Title: WIPI1 (Uncharacterized protein) in Gallus gallus

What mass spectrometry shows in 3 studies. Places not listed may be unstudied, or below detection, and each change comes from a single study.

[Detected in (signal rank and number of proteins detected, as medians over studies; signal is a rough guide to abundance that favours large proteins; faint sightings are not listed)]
* midbrain; rank 2800 of 5800 (1 study)
* brain; rank 4200 of 6300 (1 study)

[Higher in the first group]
* chondrogenic micromass cultures from chicken embryonic limb bud chondroprogenitor cells | day 15 vs day 1 of chondrogenic culture | 10x (n=3)
* chondrogenic micromass cultures from chicken embryonic limb bud chondroprogenitor cells | day 6 vs day 1 of chondrogenic culture | 5x (n=3)